# Glyceraldehyde-3-phosphate dehydrogenase (gapA) in Mycolicibacterium smegmatis

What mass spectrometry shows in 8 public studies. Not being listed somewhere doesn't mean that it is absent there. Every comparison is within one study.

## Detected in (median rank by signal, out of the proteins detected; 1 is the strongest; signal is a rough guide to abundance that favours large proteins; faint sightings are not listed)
- cultured cells [rank 11 of 2800 (7 studies, 3 to 27)]

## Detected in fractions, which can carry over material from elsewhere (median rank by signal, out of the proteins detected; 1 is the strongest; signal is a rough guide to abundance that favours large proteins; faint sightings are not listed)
- cultured cells, ribosomes [rank 56 of 3100 (1 study)]
- cultured cells, soluble fraction [rank 44 of 1600 (1 study)]